## RHOBTB1 (Rho-related BTB domain-containing protein 1) in Homo sapiens

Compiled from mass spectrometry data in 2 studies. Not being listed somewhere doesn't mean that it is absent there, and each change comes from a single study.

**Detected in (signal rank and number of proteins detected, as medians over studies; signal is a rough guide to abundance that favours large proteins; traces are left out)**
MDA-MB-468 cells [#7500 of 11000 (1 study)]

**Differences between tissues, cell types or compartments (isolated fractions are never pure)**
human neural stem cells; nucleus vs whole cell input: 8.8× higher (n=4)
human neural stem cells; nucleus vs cytosol: 9.1× higher (n=4)